**Proteins of human formalin-fixed non-tumour liver adjacent to lymphocyte-rich hepatocellular carcinoma (rows 1–220 of 3967)**

Non-tumour liver taken next to resected lymphocyte-rich hepatocellular carcinoma was stored as formalin-fixed, paraffin-embedded blocks. Proteins were later extracted from these blocks and identified by label-free LC-MS/MS. Lymphocyte-rich hepatocellular carcinoma is an uncommon histological subtype in which the tumour is densely infiltrated by lymphocytes.

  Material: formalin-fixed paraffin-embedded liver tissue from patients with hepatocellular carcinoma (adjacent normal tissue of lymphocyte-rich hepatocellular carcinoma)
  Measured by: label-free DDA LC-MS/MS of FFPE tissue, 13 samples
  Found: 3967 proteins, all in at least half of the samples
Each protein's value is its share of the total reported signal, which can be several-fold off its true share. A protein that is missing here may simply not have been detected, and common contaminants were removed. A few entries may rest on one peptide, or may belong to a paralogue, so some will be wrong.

{"symbol": "HBB", "accession": "P68871", "description": "Hemoglobin subunit beta", "abundance (ppm)": 44000}
{"symbol": "CPS1", "accession": "P31327", "description": "Carbamoyl-phosphate synthase [ammonia], mitochondrial", "abundance (ppm)": 41000}
{"symbol": "ADH1B", "accession": "P00325", "description": "All-trans-retinol dehydrogenase [NAD(+)] ADH1B", "abundance (ppm)": 29000}
{"symbol": "H4C1", "accession": "P62805", "description": "Histone H4", "abundance (ppm)": 28000}
{"symbol": "HBA1", "accession": "P69905", "description": "Hemoglobin subunit alpha", "abundance (ppm)": 23000}
{"symbol": "GLUD1", "accession": "P00367", "description": "Glutamate dehydrogenase 1, mitochondrial", "abundance (ppm)": 17000}
{"symbol": "H2AC11", "accession": "P0C0S8", "description": "Histone H2A type 1", "abundance (ppm)": 16000}
{"symbol": "EPHX1", "accession": "P07099", "description": "Epoxide hydrolase 1", "abundance (ppm)": 14000}
{"symbol": "ALB", "accession": "P02768", "description": "Albumin", "abundance (ppm)": 14000}
{"symbol": "DCXR", "accession": "Q7Z4W1", "description": "L-xylulose reductase", "abundance (ppm)": 13000}
{"symbol": "ALDOB", "accession": "P05062", "description": "Fructose-bisphosphate aldolase B", "abundance (ppm)": 13000}
{"symbol": "GSTA1", "accession": "P08263", "description": "Glutathione S-transferase A1", "abundance (ppm)": 13000}
{"symbol": "H2BC18", "accession": "Q5QNW6", "description": "Histone H2B type 2-F", "abundance (ppm)": 12000}
{"symbol": "PCK2", "accession": "Q16822", "description": "Phosphoenolpyruvate carboxykinase [GTP], mitochondrial", "abundance (ppm)": 11000}
{"symbol": "CAT", "accession": "P04040", "description": "Catalase", "abundance (ppm)": 9300}
{"symbol": "EEF1A1", "accession": "P68104", "description": "Elongation factor 1-alpha 1", "abundance (ppm)": 9100}
{"symbol": "ADH4", "accession": "P08319", "description": "All-trans-retinol dehydrogenase [NAD(+)] ADH4", "abundance (ppm)": 8700}
{"symbol": "ATP5F1A", "accession": "P25705", "description": "ATP synthase F(1) complex subunit alpha, mitochondrial", "abundance (ppm)": 8600}
{"symbol": "ATP5F1B", "accession": "P06576", "description": "ATP synthase F(1) complex subunit beta, mitochondrial", "abundance (ppm)": 8500}
{"symbol": "FABP1", "accession": "P07148", "description": "Fatty acid-binding protein, liver", "abundance (ppm)": 7800}
{"symbol": "ADH1A", "accession": "P07327", "description": "Alcohol dehydrogenase 1A", "abundance (ppm)": 7000}
{"symbol": "CES1", "accession": "P23141", "description": "Liver carboxylesterase 1", "abundance (ppm)": 6800}
{"symbol": "EIF4A3", "accession": "P38919", "description": "Eukaryotic initiation factor 4A-III", "abundance (ppm)": 6800}
{"symbol": "HMGCS2", "accession": "P54868", "description": "Hydroxymethylglutaryl-CoA synthase, mitochondrial", "abundance (ppm)": 6100}
{"symbol": "ALDH1A1", "accession": "P00352", "description": "Aldehyde dehydrogenase 1A1", "abundance (ppm)": 6000}
{"symbol": "AGXT", "accession": "P21549", "description": "Alanine--glyoxylate aminotransferase", "abundance (ppm)": 6000}
{"symbol": "AKR1C3", "accession": "P42330", "description": "Aldo-keto reductase family 1 member C3", "abundance (ppm)": 6000}
{"symbol": "UGP2", "accession": "Q16851", "description": "UTP--glucose-1-phosphate uridylyltransferase", "abundance (ppm)": 5900}
{"symbol": "ALDH6A1", "accession": "Q02252", "description": "Methylmalonate-semialdehyde/malonate-semialdehyde dehydrogenase [acylating], mitochondrial", "abundance (ppm)": 5700}
{"symbol": "ACSL1", "accession": "P33121", "description": "Long-chain-fatty-acid--CoA ligase 1", "abundance (ppm)": 5600}
{"symbol": "ALDH2", "accession": "P05091", "description": "Aldehyde dehydrogenase, mitochondrial", "abundance (ppm)": 5500}
{"symbol": "ASS1", "accession": "P00966", "description": "Argininosuccinate synthase", "abundance (ppm)": 4800}
{"symbol": "EHHADH", "accession": "Q08426", "description": "Peroxisomal bifunctional enzyme", "abundance (ppm)": 4400}
{"symbol": "ARG1", "accession": "P05089", "description": "Arginase-1", "abundance (ppm)": 4400}
{"symbol": "CBR1", "accession": "P16152", "description": "Carbonyl reductase [NADPH] 1", "abundance (ppm)": 4400}
{"symbol": "FASN", "accession": "P49327", "description": "Fatty acid synthase", "abundance (ppm)": 4100}
{"symbol": "ACAA2", "accession": "P42765", "description": "3-ketoacyl-CoA thiolase, mitochondrial", "abundance (ppm)": 4100}
{"symbol": "IDH1", "accession": "O75874", "description": "Isocitrate dehydrogenase [NADP] cytoplasmic", "abundance (ppm)": 4100}
{"symbol": "PEBP1", "accession": "P30086", "description": "Phosphatidylethanolamine-binding protein 1", "abundance (ppm)": 4000}
{"symbol": "PGM1", "accession": "P36871", "description": "Phosphoglucomutase-1", "abundance (ppm)": 4000}
{"symbol": "FTCD", "accession": "O95954", "description": "Formimidoyltransferase-cyclodeaminase", "abundance (ppm)": 4000}
{"symbol": "TUBB4B", "accession": "P68371", "description": "Tubulin beta-4B chain", "abundance (ppm)": 3900}
{"symbol": "PRDX6", "accession": "P30041", "description": "Peroxiredoxin-6", "abundance (ppm)": 3700}
{"symbol": "HSD17B4", "accession": "P51659", "description": "Peroxisomal multifunctional enzyme type 2", "abundance (ppm)": 3600}
{"symbol": "GAPDH", "accession": "P04406", "description": "Glyceraldehyde-3-phosphate dehydrogenase", "abundance (ppm)": 3600}
{"symbol": "SELENBP1", "accession": "Q13228", "description": "Methanethiol oxidase", "abundance (ppm)": 3600}
{"symbol": "HAO1", "accession": "Q9UJM8", "description": "2-Hydroxyacid oxidase 1", "abundance (ppm)": 3600}
{"symbol": "TKFC", "accession": "Q3LXA3", "description": "Triokinase/FMN cyclase", "abundance (ppm)": 3500}
{"symbol": "GOT2", "accession": "P00505", "description": "Aspartate aminotransferase, mitochondrial", "abundance (ppm)": 3500}
{"symbol": "CTSD", "accession": "P07339", "description": "Cathepsin D", "abundance (ppm)": 3500}
{"symbol": "BHMT", "accession": "Q93088", "description": "Betaine--homocysteine S-methyltransferase 1", "abundance (ppm)": 3400}
{"symbol": "HPD", "accession": "P32754", "description": "4-hydroxyphenylpyruvate dioxygenase", "abundance (ppm)": 3400}
{"symbol": "ALDH1L1", "accession": "O75891", "description": "Cytosolic 10-formyltetrahydrofolate dehydrogenase", "abundance (ppm)": 3300}
{"symbol": "PRDX1", "accession": "Q06830", "description": "Peroxiredoxin-1", "abundance (ppm)": 3300}
{"symbol": "COL6A3", "accession": "P12111", "description": "Collagen alpha-3(VI) chain", "abundance (ppm)": 3200}
{"symbol": "ANXA6", "accession": "P08133", "description": "Annexin A6", "abundance (ppm)": 3000}
{"symbol": "MTHFD1", "accession": "P11586", "description": "C-1-tetrahydrofolate synthase, cytoplasmic", "abundance (ppm)": 3000}
{"symbol": "CYB5A", "accession": "P00167", "description": "Cytochrome b5", "abundance (ppm)": 3000}
{"symbol": "RDH16", "accession": "O75452", "description": "Retinol dehydrogenase 16", "abundance (ppm)": 2900}
{"symbol": "OTC", "accession": "P00480", "description": "Ornithine transcarbamylase, mitochondrial", "abundance (ppm)": 2900}
{"symbol": "VIM", "accession": "P08670", "description": "Vimentin", "abundance (ppm)": 2800}
{"symbol": "PYGL", "accession": "P06737", "description": "Glycogen phosphorylase, liver form", "abundance (ppm)": 2800}
{"symbol": "GOT1", "accession": "P17174", "description": "Aspartate aminotransferase, cytoplasmic", "abundance (ppm)": 2700}
{"symbol": "ETFB", "accession": "P38117", "description": "Electron transfer flavoprotein subunit beta", "abundance (ppm)": 2700}
{"symbol": "AGL", "accession": "P35573", "description": "Glycogen debranching enzyme", "abundance (ppm)": 2600}
{"symbol": "DECR1", "accession": "Q16698", "description": "2,4-dienoyl-CoA reductase [(3E)-enoyl-CoA-producing], mitochondrial", "abundance (ppm)": 2500}
{"symbol": "PFN1", "accession": "P07737", "description": "Profilin-1", "abundance (ppm)": 2500}
{"symbol": "TST", "accession": "Q16762", "description": "Thiosulfate sulfurtransferase", "abundance (ppm)": 2400}
{"symbol": "PPIA", "accession": "P62937", "description": "Peptidyl-prolyl cis-trans isomerase A", "abundance (ppm)": 2400}
{"symbol": "SULT1A1", "accession": "P50225", "description": "Sulfotransferase 1A1", "abundance (ppm)": 2400}
{"symbol": "LDHA", "accession": "P00338", "description": "L-lactate dehydrogenase A chain", "abundance (ppm)": 2400}
{"symbol": "SLC27A5", "accession": "Q9Y2P5", "description": "Long-chain fatty acid transport protein 5", "abundance (ppm)": 2400}
{"symbol": "TUBA4A", "accession": "P68366", "description": "Tubulin alpha-4A chain", "abundance (ppm)": 2400}
{"symbol": "ENO1", "accession": "P06733", "description": "Alpha-enolase", "abundance (ppm)": 2300}
{"symbol": "AHCY", "accession": "P23526", "description": "Adenosylhomocysteinase", "abundance (ppm)": 2300}
{"symbol": "RPS9", "accession": "P46781", "description": "Small ribosomal subunit protein uS4", "abundance (ppm)": 2200}
{"symbol": "ASL", "accession": "P04424", "description": "Argininosuccinate lyase", "abundance (ppm)": 2200}
{"symbol": "HSPA5", "accession": "P11021", "description": "Endoplasmic reticulum chaperone BiP", "abundance (ppm)": 2200}
{"symbol": "ALDH7A1", "accession": "P49419", "description": "Alpha-aminoadipic semialdehyde dehydrogenase", "abundance (ppm)": 2200}
{"symbol": "ADH1C", "accession": "P00326", "description": "Alcohol dehydrogenase 1C", "abundance (ppm)": 2200}
{"symbol": "AKR7A3", "accession": "O95154", "description": "Aldo-keto reductase family 7 member A3", "abundance (ppm)": 2200}
{"symbol": "KRT8", "accession": "P05787", "description": "Keratin, type II cytoskeletal 8", "abundance (ppm)": 2200}
{"symbol": "HSPA8", "accession": "P11142", "description": "Heat shock cognate 71 kDa protein", "abundance (ppm)": 2200}
{"symbol": "RPS3", "accession": "P23396", "description": "Small ribosomal subunit protein uS3", "abundance (ppm)": 2200}
{"symbol": "ABAT", "accession": "P80404", "description": "4-aminobutyrate aminotransferase, mitochondrial", "abundance (ppm)": 2100}
{"symbol": "CYP2C9", "accession": "P11712", "description": "Cytochrome P450 2C9", "abundance (ppm)": 2100}
{"symbol": "RPL27", "accession": "P61353", "description": "Large ribosomal subunit protein eL27", "abundance (ppm)": 2100}
{"symbol": "RIDA", "accession": "P52758", "description": "2-iminobutanoate/2-iminopropanoate deaminase", "abundance (ppm)": 2100}
{"symbol": "SLC25A13", "accession": "Q9UJS0", "description": "Electrogenic aspartate/glutamate antiporter SLC25A13, mitochondrial", "abundance (ppm)": 2000}
{"symbol": "IGHG1", "accession": "P01857", "description": "Immunoglobulin heavy constant gamma 1", "abundance (ppm)": 2000}
{"symbol": "SCP2", "accession": "P22307", "description": "Sterol carrier protein 2", "abundance (ppm)": 2000}
{"symbol": "CYP2E1", "accession": "P05181", "description": "Cytochrome P450 2E1", "abundance (ppm)": 1900}
{"symbol": "GATM", "accession": "P50440", "description": "Glycine amidinotransferase, mitochondrial", "abundance (ppm)": 1900}
{"symbol": "RPS27A", "accession": "P62979", "description": "Ubiquitin-ribosomal protein eS31 fusion protein", "abundance (ppm)": 1900}
{"symbol": "ALDH4A1", "accession": "P30038", "description": "Delta-1-pyrroline-5-carboxylate dehydrogenase, mitochondrial", "abundance (ppm)": 1900}
{"symbol": "MAOB", "accession": "P27338", "description": "Amine oxidase [flavin-containing] B", "abundance (ppm)": 1900}
{"symbol": "GSTO1", "accession": "P78417", "description": "Glutathione S-transferase omega-1", "abundance (ppm)": 1900}
{"symbol": "ACTA2", "accession": "P62736", "description": "Actin, aortic smooth muscle", "abundance (ppm)": 1900}
{"symbol": "SULT2A1", "accession": "Q06520", "description": "Sulfotransferase 2A1", "abundance (ppm)": 1800}
{"symbol": "ANXA4", "accession": "P09525", "description": "Annexin A4", "abundance (ppm)": 1800}
{"symbol": "MPST", "accession": "P25325", "description": "3-mercaptopyruvate sulfurtransferase", "abundance (ppm)": 1800}
{"symbol": "FMO3", "accession": "P31513", "description": "Flavin-containing monooxygenase 3", "abundance (ppm)": 1800}
{"symbol": "LAP3", "accession": "P28838", "description": "Cytosol aminopeptidase", "abundance (ppm)": 1800}
{"symbol": "RPL13", "accession": "P26373", "description": "Large ribosomal subunit protein eL13", "abundance (ppm)": 1800}
{"symbol": "EEF1G", "accession": "P26641", "description": "Elongation factor 1-gamma", "abundance (ppm)": 1800}
{"symbol": "PC", "accession": "P11498", "description": "Pyruvate carboxylase, mitochondrial", "abundance (ppm)": 1700}
{"symbol": "NADK2", "accession": "Q4G0N4", "description": "NAD kinase 2, mitochondrial", "abundance (ppm)": 1700}
{"symbol": "ACADS", "accession": "P16219", "description": "Short-chain specific acyl-CoA dehydrogenase, mitochondrial", "abundance (ppm)": 1700}
{"symbol": "HADHB", "accession": "P55084", "description": "Trifunctional enzyme subunit beta, mitochondrial", "abundance (ppm)": 1700}
{"symbol": "MDH2", "accession": "P40926", "description": "Malate dehydrogenase, mitochondrial", "abundance (ppm)": 1700}
{"symbol": "ACOX2", "accession": "Q99424", "description": "Peroxisomal acyl-coenzyme A oxidase 2", "abundance (ppm)": 1700}
{"symbol": "GRHPR", "accession": "Q9UBQ7", "description": "Glyoxylate reductase/hydroxypyruvate reductase", "abundance (ppm)": 1700}
{"symbol": "HSPD1", "accession": "P10809", "description": "60 kDa heat shock protein, mitochondrial", "abundance (ppm)": 1600}
{"symbol": "P4HB", "accession": "P07237", "description": "Protein disulfide-isomerase", "abundance (ppm)": 1600}
{"symbol": "PRDX4", "accession": "Q13162", "description": "Peroxiredoxin-4", "abundance (ppm)": 1600}
{"symbol": "SHMT2", "accession": "P34897", "description": "Serine hydroxymethyltransferase, mitochondrial", "abundance (ppm)": 1600}
{"symbol": "AOX1", "accession": "Q06278", "description": "Aldehyde oxidase", "abundance (ppm)": 1600}
{"symbol": "FAH", "accession": "P16930", "description": "Fumarylacetoacetase", "abundance (ppm)": 1500}
{"symbol": "HSP90AB1", "accession": "P08238", "description": "Heat shock protein HSP 90-beta", "abundance (ppm)": 1500}
{"symbol": "KHK", "accession": "P50053", "description": "Ketohexokinase", "abundance (ppm)": 1500}
{"symbol": "ACSM2B", "accession": "Q68CK6", "description": "Acyl-coenzyme A synthetase ACSM2B, mitochondrial", "abundance (ppm)": 1500}
{"symbol": "H1-4", "accession": "P10412", "description": "Histone H1.4", "abundance (ppm)": 1500}
{"symbol": "KRT18", "accession": "P05783", "description": "Keratin, type I cytoskeletal 18", "abundance (ppm)": 1500}
{"symbol": "GPT", "accession": "P24298", "description": "Alanine aminotransferase 1", "abundance (ppm)": 1500}
{"symbol": "HNRNPA2B1", "accession": "P22626", "description": "Heterogeneous nuclear ribonucleoproteins A2/B1", "abundance (ppm)": 1500}
{"symbol": "HAAO", "accession": "P46952", "description": "3-hydroxyanthranilate 3,4-dioxygenase", "abundance (ppm)": 1500}
{"symbol": "FBP1", "accession": "P09467", "description": "Fructose-1,6-bisphosphatase 1", "abundance (ppm)": 1500}
{"symbol": "DDT", "accession": "P30046", "description": "D-dopachrome decarboxylase", "abundance (ppm)": 1500}
{"symbol": "ECH1", "accession": "Q13011", "description": "Delta(3,5)-Delta(2,4)-dienoyl-CoA isomerase, mitochondrial", "abundance (ppm)": 1500}
{"symbol": "NME2", "accession": "P22392", "description": "Nucleoside diphosphate kinase B", "abundance (ppm)": 1400}
{"symbol": "TPP1", "accession": "O14773", "description": "Tripeptidyl-peptidase 1", "abundance (ppm)": 1400}
{"symbol": "PRDX2", "accession": "P32119", "description": "Peroxiredoxin-2", "abundance (ppm)": 1400}
{"symbol": "HSD17B13", "accession": "Q7Z5P4", "description": "17-beta-hydroxysteroid dehydrogenase 13", "abundance (ppm)": 1400}
{"symbol": "GPI", "accession": "P06744", "description": "Glucose-6-phosphate isomerase", "abundance (ppm)": 1400}
{"symbol": "TSC1", "accession": "Q92574", "description": "Hamartin", "abundance (ppm)": 1400}
{"symbol": "PKLR", "accession": "P30613", "description": "Pyruvate kinase PKLR", "abundance (ppm)": 1400}
{"symbol": "PGK1", "accession": "P00558", "description": "Phosphoglycerate kinase 1", "abundance (ppm)": 1400}
{"symbol": "ALDH9A1", "accession": "P49189", "description": "4-trimethylaminobutyraldehyde dehydrogenase", "abundance (ppm)": 1400}
{"symbol": "ACAT1", "accession": "P24752", "description": "Acetyl-CoA acetyltransferase, mitochondrial", "abundance (ppm)": 1400}
{"symbol": "ABHD14B", "accession": "Q96IU4", "description": "Putative protein-lysine deacylase ABHD14B", "abundance (ppm)": 1400}
{"symbol": "CA2", "accession": "P00918", "description": "Carbonic anhydrase 2", "abundance (ppm)": 1400}
{"symbol": "ACADVL", "accession": "P49748", "description": "Very long-chain specific acyl-CoA dehydrogenase, mitochondrial", "abundance (ppm)": 1400}
{"symbol": "HADHA", "accession": "P40939", "description": "Trifunctional enzyme subunit alpha, mitochondrial", "abundance (ppm)": 1300}
{"symbol": "PCBD1", "accession": "P61457", "description": "Pterin-4-alpha-carbinolamine dehydratase", "abundance (ppm)": 1300}
{"symbol": "EPHX2", "accession": "P34913", "description": "Bifunctional epoxide hydrolase 2", "abundance (ppm)": 1300}
{"symbol": "EEF2", "accession": "P13639", "description": "Elongation factor 2", "abundance (ppm)": 1300}
{"symbol": "SORD", "accession": "Q00796", "description": "Sorbitol dehydrogenase", "abundance (ppm)": 1300}
{"symbol": "MAOA", "accession": "P21397", "description": "Amine oxidase [flavin-containing] A", "abundance (ppm)": 1300}
{"symbol": "HSD17B6", "accession": "O14756", "description": "17-beta-hydroxysteroid dehydrogenase type 6", "abundance (ppm)": 1300}
{"symbol": "MAT1A", "accession": "Q00266", "description": "S-adenosylmethionine synthase isoform type-1", "abundance (ppm)": 1300}
{"symbol": "PHB2", "accession": "Q99623", "description": "Prohibitin-2", "abundance (ppm)": 1300}
{"symbol": "SARDH", "accession": "Q9UL12", "description": "Sarcosine dehydrogenase, mitochondrial", "abundance (ppm)": 1200}
{"symbol": "PBLD", "accession": "P30039", "description": "Phenazine biosynthesis-like domain-containing protein", "abundance (ppm)": 1200}
{"symbol": "UGDH", "accession": "O60701", "description": "UDP-glucose 6-dehydrogenase", "abundance (ppm)": 1200}
{"symbol": "RPL7", "accession": "P18124", "description": "Large ribosomal subunit protein uL30", "abundance (ppm)": 1200}
{"symbol": "ECHS1", "accession": "P30084", "description": "Enoyl-CoA hydratase, mitochondrial", "abundance (ppm)": 1200}
{"symbol": "COL6A1", "accession": "P12109", "description": "Collagen alpha-1(VI) chain", "abundance (ppm)": 1200}
{"symbol": "GANAB", "accession": "Q14697", "description": "Neutral alpha-glucosidase AB", "abundance (ppm)": 1200}
{"symbol": "FN1", "accession": "P02751", "description": "Fibronectin", "abundance (ppm)": 1200}
{"symbol": "CYP3A4", "accession": "P08684", "description": "Cytochrome P450 3A4", "abundance (ppm)": 1200}
{"symbol": "PPIB", "accession": "P23284", "description": "Peptidyl-prolyl cis-trans isomerase B", "abundance (ppm)": 1100}
{"symbol": "ACY1", "accession": "Q03154", "description": "Aminoacylase-1", "abundance (ppm)": 1100}
{"symbol": "GPD1", "accession": "P21695", "description": "Glycerol-3-phosphate dehydrogenase [NAD(+)], cytoplasmic", "abundance (ppm)": 1100}
{"symbol": "TUFM", "accession": "P49411", "description": "Elongation factor Tu, mitochondrial", "abundance (ppm)": 1100}
{"symbol": "SHMT1", "accession": "P34896", "description": "Serine hydroxymethyltransferase, cytosolic", "abundance (ppm)": 1100}
{"symbol": "NIPSNAP1", "accession": "Q9BPW8", "description": "Protein NipSnap homolog 1", "abundance (ppm)": 1100}
{"symbol": "PTGR1", "accession": "Q14914", "description": "Prostaglandin reductase 1", "abundance (ppm)": 1100}
{"symbol": "FTL", "accession": "P02792", "description": "Ferritin light chain", "abundance (ppm)": 1100}
{"symbol": "PHGDH", "accession": "O43175", "description": "D-3-phosphoglycerate dehydrogenase", "abundance (ppm)": 1100}
{"symbol": "HSPE1", "accession": "P61604", "description": "10 kDa heat shock protein, mitochondrial", "abundance (ppm)": 1000}
{"symbol": "PRDX5", "accession": "P30044", "description": "Peroxiredoxin-5, mitochondrial", "abundance (ppm)": 1000}
{"symbol": "TUBA1C", "accession": "Q9BQE3", "description": "Tubulin alpha-1C chain", "abundance (ppm)": 1000}
{"symbol": "TPM3", "accession": "P06753", "description": "Tropomyosin alpha-3 chain", "abundance (ppm)": 1000}
{"symbol": "ACADM", "accession": "P11310", "description": "Medium-chain specific acyl-CoA dehydrogenase, mitochondrial", "abundance (ppm)": 1000}
{"symbol": "TPI1", "accession": "P60174", "description": "Triosephosphate isomerase", "abundance (ppm)": 1000}
{"symbol": "TF", "accession": "P02787", "description": "Serotransferrin", "abundance (ppm)": 1000}
{"symbol": "PHB1", "accession": "P35232", "description": "Prohibitin 1", "abundance (ppm)": 1000}
{"symbol": "HSP90B1", "accession": "P14625", "description": "Endoplasmin", "abundance (ppm)": 1000}
{"symbol": "ANXA5", "accession": "P08758", "description": "Annexin A5", "abundance (ppm)": 1000}
{"symbol": "BAAT", "accession": "Q14032", "description": "Bile acid-CoA:amino acid N-acyltransferase", "abundance (ppm)": 970}
{"symbol": "HSPB1", "accession": "P04792", "description": "Heat shock protein beta-1", "abundance (ppm)": 970}
{"symbol": "AKR1A1", "accession": "P14550", "description": "Aldo-keto reductase family 1 member A1", "abundance (ppm)": 970}
{"symbol": "ADH6", "accession": "P28332", "description": "Alcohol dehydrogenase 6", "abundance (ppm)": 960}
{"symbol": "C3", "accession": "P01024", "description": "Complement C3", "abundance (ppm)": 950}
{"symbol": "EIF4A1", "accession": "P60842", "description": "Eukaryotic initiation factor 4A-I", "abundance (ppm)": 930}
{"symbol": "PSME1", "accession": "Q06323", "description": "Proteasome activator complex subunit 1", "abundance (ppm)": 920}
{"symbol": "BDH1", "accession": "Q02338", "description": "D-beta-hydroxybutyrate dehydrogenase, mitochondrial", "abundance (ppm)": 920}
{"symbol": "ACAA1", "accession": "P09110", "description": "3-ketoacyl-CoA thiolase, peroxisomal", "abundance (ppm)": 910}
{"symbol": "ACO1", "accession": "P21399", "description": "Cytoplasmic aconitate hydratase", "abundance (ppm)": 910}
{"symbol": "RACK1", "accession": "P63244", "description": "Small ribosomal subunit protein RACK1", "abundance (ppm)": 900}
{"symbol": "QDPR", "accession": "P09417", "description": "Dihydropteridine reductase", "abundance (ppm)": 900}
{"symbol": "VCP", "accession": "P55072", "description": "Transitional endoplasmic reticulum ATPase", "abundance (ppm)": 880}
{"symbol": "HSD17B10", "accession": "Q99714", "description": "3-hydroxyacyl-CoA dehydrogenase type-2", "abundance (ppm)": 880}
{"symbol": "PSMA7", "accession": "O14818", "description": "Proteasome subunit alpha type-7", "abundance (ppm)": 880}
{"symbol": "IDH2", "accession": "P48735", "description": "Isocitrate dehydrogenase [NADP], mitochondrial", "abundance (ppm)": 860}
{"symbol": "RPS14", "accession": "P62263", "description": "Small ribosomal subunit protein uS11", "abundance (ppm)": 860}
{"symbol": "HSPA9", "accession": "P38646", "description": "Stress-70 protein, mitochondrial", "abundance (ppm)": 850}
{"symbol": "APMAP", "accession": "Q9HDC9", "description": "Adipocyte plasma membrane-associated protein", "abundance (ppm)": 850}
{"symbol": "UGT2B7", "accession": "P16662", "description": "UDP-glucuronosyltransferase 2B7", "abundance (ppm)": 850}
{"symbol": "ATP5F1C", "accession": "P36542", "description": "ATP synthase F(1) complex subunit gamma, mitochondrial", "abundance (ppm)": 850}
{"symbol": "RPS4X", "accession": "P62701", "description": "Small ribosomal subunit protein eS4, X isoform", "abundance (ppm)": 850}
{"symbol": "CYP2A6", "accession": "P11509", "description": "Cytochrome P450 2A6", "abundance (ppm)": 840}
{"symbol": "UGT2B4", "accession": "P06133", "description": "UDP-glucuronosyltransferase 2B4", "abundance (ppm)": 830}
{"symbol": "DPYS", "accession": "Q14117", "description": "Dihydropyrimidinase", "abundance (ppm)": 820}
{"symbol": "RPS25", "accession": "P62851", "description": "Small ribosomal subunit protein eS25", "abundance (ppm)": 820}
{"symbol": "HSP90AA1", "accession": "P07900", "description": "Heat shock protein HSP 90-alpha", "abundance (ppm)": 820}
{"symbol": "RPSA", "accession": "P08865", "description": "Small ribosomal subunit protein uS2", "abundance (ppm)": 820}
{"symbol": "RPS13", "accession": "P62277", "description": "Small ribosomal subunit protein uS15", "abundance (ppm)": 810}
{"symbol": "HBD", "accession": "P02042", "description": "Hemoglobin subunit delta", "abundance (ppm)": 810}
{"symbol": "CMBL", "accession": "Q96DG6", "description": "Carboxymethylenebutenolidase homolog", "abundance (ppm)": 800}
{"symbol": "ALAD", "accession": "P13716", "description": "Delta-aminolevulinic acid dehydratase", "abundance (ppm)": 800}
{"symbol": "SND1", "accession": "Q7KZF4", "description": "Staphylococcal nuclease domain-containing protein 1", "abundance (ppm)": 800}
{"symbol": "HGD", "accession": "Q93099", "description": "Homogentisate 1,2-dioxygenase", "abundance (ppm)": 790}
{"symbol": "GALK1", "accession": "P51570", "description": "Galactokinase", "abundance (ppm)": 790}
{"symbol": "COL6A2", "accession": "P12110", "description": "Collagen alpha-2(VI) chain", "abundance (ppm)": 790}
{"symbol": "CES2", "accession": "O00748", "description": "Cocaine esterase", "abundance (ppm)": 780}
{"symbol": "CLTC", "accession": "Q00610", "description": "Clathrin heavy chain 1", "abundance (ppm)": 780}
{"symbol": "CYP2C8", "accession": "P10632", "description": "Cytochrome P450 2C8", "abundance (ppm)": 780}
{"symbol": "RPL18", "accession": "Q07020", "description": "Large ribosomal subunit protein eL18", "abundance (ppm)": 770}
{"symbol": "APCS", "accession": "P02743", "description": "Serum amyloid P-component", "abundance (ppm)": 770}

Hepatocyte enzymes are prominent: carbamoyl-phosphate synthase 1, argininosuccinate synthase and arginase-1 of the urea cycle, alcohol dehydrogenases, aldolase B, glutamate dehydrogenase and catalase. Haemoglobin chains rank near the top because liver is a blood-rich organ.